# Positive-mode lipids in long-stored dried blood spots from older non-diabetic men

Dried blood spots were collected on filter cards from fasted older men with normal metabolic profiles around 2000–2001 and kept at room temperature in the dark for about 15 years before lipid extraction. Lipids were measured by reversed-phase liquid chromatography–mass spectrometry in positive ion mode, which favours choline-containing lipids, glycerides and sphingomyelins. Because a blood spot is dried whole blood, red-cell membranes contribute alongside plasma lipoproteins.

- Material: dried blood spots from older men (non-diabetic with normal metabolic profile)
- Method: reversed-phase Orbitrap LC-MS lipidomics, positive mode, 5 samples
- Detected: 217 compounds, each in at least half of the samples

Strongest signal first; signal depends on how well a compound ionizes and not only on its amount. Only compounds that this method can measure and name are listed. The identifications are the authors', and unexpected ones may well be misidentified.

Compound	Detected in
LPC 16:0	5/5
PC 16:0/18:1	5/5
PC 18:0_18:2 or PC 18:1_18:1	5/5
SM 18:1;O2/24:1	5/5
SM 18:1;O2/24:0	5/5
LPC 18:0	5/5
TG 16:0_18:1_18:1	5/5
LPC 18:1	5/5
SM 18:1;O2/16:0	5/5
TG 16:1_18:1_18:1 or TG 16:0_18:1_18:2	5/5
LPC 18:2	5/5
PC 16:0/20:4	5/5
SM 18:1;O2/22:0	5/5
SM 18:1;O2/24:1 or SM 18:2;O2/24:0	5/5
PC 18:0/18:1	5/5
PC 18:0/20:4	5/5
SM 18:2;O2/24:1	5/5
PC 18:1_18:2 or PC 16:0_20:3	5/5
TG 16:0_16:0_18:2 or TG 16:0_16:1_18:1	5/5
SM 18:1;O2/20:0 or SM 16:1;O2/22:0	5/5
PC 18:1/18:2	5/5
TG 18:0_18:1_18:2 or TG 18:1_18:1_18:1	5/5
SM 18:2;O2/22:0	5/5
PC 16:0/18:0	5/5
SM 18:1;O2/23:0	5/5
PC 16:0/16:0	5/5
SM 18:1;O2/18:0	5/5
TG 16:0_16:0_18:1	5/5
PC 16:0/22:6	5/5
SM 18:2;O2/16:0	5/5
TG 18:1_18:1_18:2 or TG 18:0_18:2_18:2	5/5
LPC 20:4	5/5
PC 18:0/20:3	5/5
TG 50:3	5/5
TG 52:4	5/5
PE P-18:0/20:4	5/5
PC 18:2/18:2	5/5
TG 54:2	5/5
SM 18:1;O2/18:1	5/5
TG 14:0_16:0_18:1 or TG 16:0_16:0_16:1	5/5
PS 18:0_20:4	5/5
PC 16:0/20:3 or PC 18:1_18:2	5/5
PC 16:0/20:5	5/5
TG 16:0_18:0_18:1	5/5
SM 18:2;O2/23:0	5/5
PC 14:0_16:0	5/5
PE 18:0/20:4	5/5
PE 16:0/18:1	5/5
TG 48:2	5/5
Cer 18:1;O2/24:1	5/5
SM 16:1;O2/16:0 or SM 18:1;O2/14:0	5/5
PC 18:0/22:6	5/5
SM 16:1;O2/16:0	5/5
SM 18:1;O2/26:1	5/5
LPC 17:0	5/5
SM 17:1;O2/24:1	5/5
LPC 20:3	5/5
PE P-18:0/22:6	5/5
PE P-18:0/22:4	5/5
PC 16:0_18:3	5/5
PC 16:1_18:2 or PC 16:0_18:3	5/5
SM 18:1;O2/21:0 or SM 16:1;O2/23:0	5/5
DG 16:0_18:1	5/5
TG 51:2	5/5
LPE 18:1	5/5
LPE 16:0	5/5
PE 16:0/20:4	5/5
LPC 22:6	5/5
DG 18:1_18:1	5/5
PC 18:2/20:4	5/5
TG 18:1_18:2_18:2	5/5
PC 17:0/18:2	5/5
PC 15:0/18:2	5/5
PE P-16:0/20:4	5/5
PE 18:0/18:2	5/5
LPE 18:0	5/5
PE 18:1/18:2	5/5
PE P-16:0/18:1	5/5
TG 46:1	5/5
PC 17:0/18:1	5/5
Cer 18:1;O2/22:0	5/5
TG 53:2	5/5
LPE 20:4	5/5
TG 52:5	5/5
LPC 16:1	5/5
PE 16:0/18:2	5/5
PC 18:0/22:5	5/5
SM 18:1;O2/17:0 or SM 19:1;O2/16:0	5/5
PC 18:1_22:6	5/5
TG 16:0_16:0_18:0	5/5
TG 53:3	5/5
TG 16:0_16:0_16:0	5/5
TG 50:4	5/5
SM 19:1;O2/24:1	5/5
TG 18:2_18:2_18:2 or TG 18:1_18:2_18:3	5/5
LPC 18:3	5/5
DG 18:1_18:2	5/5
TG 15:0_16:0_18:1	5/5
PC 18:0_9:0;COOH	5/5
PC 18:0/22:4	5/5
PS 18:0_22:6	5/5
LPE 18:2	5/5
LPC 14:0	5/5
PC 17:0_20:4	5/5
PC 18:2_19:0	5/5
PE P-18:0/18:2	5/5
TG 15:0_18:1_18:2 or TG 16:1_17:1_18:1	5/5
TG 16:0_17:0_18:1	5/5
PE 16:0/20:5	5/5
DG 16:0_18:2	5/5
PC 18:0_20:2 or PC 18:2_20:0	5/5
LPC 20:1	5/5
TG 18:0_18:0_18:1	5/5
PC 15:0/18:1	5/5
PE P-18:0/18:1	5/5
SM 18:0;O2/18:0	5/5
TG 49:2	5/5
LPC 15:0	5/5
Cer 18:0;O2/22:0	5/5
SM 18:2;O2/21:0	5/5
TG 16:0_18:0_18:0	5/5
TG 46:2	5/5
LPC 20:5	5/5
PE P-18:0/20:3	5/5
PE P-16:0/22:6	5/5
PC 15:0/20:3	5/5
MG 18:1	5/5
SM 18:2;O2/14:0	5/5
PC 16:0/9:0;CHO	5/5
SM 18:2;O2/18:1	5/5
TG 54:7	5/5
TG 17:1_18:1_18:2 or TG 17:0_18:2_18:2	5/5
PC 16:0_17:0	5/5
LPE 22:4	5/5
TG 18:1_18:1_20:1	5/5
LPC 22:4	5/5
PE P-18:1/22:6	5/5
PE 16:0/22:6	5/5
LPC 19:0	5/5
DG 18:2_18:2	5/5
TG 44:1	5/5
PE P-16:0/18:2	5/5
TG 56:7	5/5
DG 16:0_18:0	5/5
PE 16:0/18:3	5/5
TG 12:0_16:0_16:0 or TG 14:0_14:0_16:0	5/5
PE P-16:0/20:3	5/5
TG 56:6	5/5
PS 18:1_20:4	5/5
PE P-20:0/20:4	5/5
TG 44:2	5/5
PC 15:0_16:0	5/5
PC 18:2/22:5	5/5
PC 17:0_20:3	5/5
LPC 20:0	5/5
GalCer 18:1;O2/24:1	5/5
PC 14:0/20:4	5/5
TG 47:0	5/5
TG 16:1_18:2_18:3	5/5
TG 17:0_18:0_18:1	5/5
PE 18:0/22:6	5/5
PC 18:2_19:1 or PC 17:0_20:3	5/5
PC 18:0_8:0;COOH	5/5
TG 49:0	5/5
GalCer 18:1;O2/16:0	5/5
TG 56:2	5/5
PC 18:2/22:6	5/5
PC 18:0/18:3	5/5
Cer 18:0;O2/18:0	5/5
LPC 17:1	5/5
PC 15:0/20:4	5/5
TG 18:0_18:1_20:4	5/5
TG 15:0_18:2_18:2 or TG 16:1_17:1_18:2	5/5
Cer 18:0;O2/20:0	5/5
PC 18:0_5:0;COOH	5/5
PC 18:0_9:0;CHO	5/5
TG 54:0	5/5
PC 15:0/22:6	5/5
PC 14:0/14:0	5/5
TG 12:0_14:0_16:0	5/5
TG 18:2_18:3_18:3	5/5
PC 16:1_22:6	5/5
PC 18:2/20:5	5/5
PC 17:0/22:5	5/5
PC 17:0/22:6	5/5
TG 12:0_12:0_16:0 or TG 12:0_14:0_14:0	5/5
TG 46:3	5/5
TG 17:1_18:2_18:2	5/5
DG 16:1_18:2	5/5
PE P-20:0/18:2	5/5
TG 16:0_18:1_22:0	5/5
TG 42:1	5/5
PC 20:4_22:6	5/5
PC 17:0/20:5	5/5
PC 14:0/22:6	5/5
DG 18:1_20:1	5/5
TG 18:1_18:1_22:0	5/5
PC 15:0/16:1	5/5
DG 18:1_20:4	5/5
PE P-20:0/22:6	5/5
DG 18:2_20:4	5/5
TG 18:1_18:1_22:6 or TG 18:1_18:2_22:5	5/5
PC 16:1_18:3	5/5
TG 18:1_18:1_22:5	5/5
TG 18:1_18:1_22:1	5/5
TG 15:0_18:2_18:3	5/5
LPC 22:0	5/5
TG 52:7	5/5
PC 16:1_20:5	5/5
TG 17:1_18:2_18:3	5/5
DG 17:1_18:1	5/5
TG 14:1_18:2_18:3	5/5
TG 15:0_18:2_22:6	5/5
DG 18:1_22:5	5/5
TG 15:1_18:2_18:3	5/5
PC 14:0/20:5	5/5
TG 18:2_18:3_22:6	3/5

Lysophosphatidylcholines, phosphatidylcholines and sphingomyelins lead the list, with triacylglycerols also prominent. Several phosphatidylcholines carrying truncated carboxylated or aldehyde chains (such as PC 18:0_9:0;COOH) are detected, but similar species also appear in frozen serum, so their presence alone does not show oxidation on the card.